## Pyridoxine 5'-phosphate synthase (pdxJ) in Pseudomonas entomophila [Q1I5W1]

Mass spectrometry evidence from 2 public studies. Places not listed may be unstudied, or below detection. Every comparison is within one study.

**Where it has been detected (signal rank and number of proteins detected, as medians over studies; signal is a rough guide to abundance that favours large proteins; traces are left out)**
* cultured cells | #730 of 3200 (1 study)
* gut (Drosophila melanogaster with Pseudomonas entomophila) | #2000 of 4900 (1 study)

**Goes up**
* dissected guts of adult male Drosophila melanogaster | P. entomophila infection (6 h) vs uninfected | quantified only in male 6 h infected (n=5)
* dissected guts of adult male Drosophila melanogaster | P. entomophila infection (16 h) vs uninfected | quantified only in male 16 h infected (n=5)
* dissected guts of adult female Drosophila melanogaster | P. entomophila infection (16 h) vs uninfected | quantified only in female 16 h infected (n=5)